== RHTO_04549 (Translation initiation factor eIF-1), Rhodotorula toruloides ==

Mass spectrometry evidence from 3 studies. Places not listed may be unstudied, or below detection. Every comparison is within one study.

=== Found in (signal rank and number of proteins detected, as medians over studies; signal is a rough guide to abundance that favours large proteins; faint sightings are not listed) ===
* cultured cells; no. 640 of 2800 (3 studies, 500 to 960)

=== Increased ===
* xylose vs glucose as sole carbon source, in Rhodotorula toruloides CBS 14 cells grown in batch bioreactor cultures under nitrogen limitation: 1.7× (n=3)
* 120 h stationary phase vs 48 h exponential phase, in Rhodotorula toruloides cells grown on xylose in batch bioreactors: 1.8× (n=3)
* 168 h late stationary phase vs 48 h exponential phase, in Rhodotorula toruloides cells grown on xylose in batch bioreactors: 1.8× (n=3)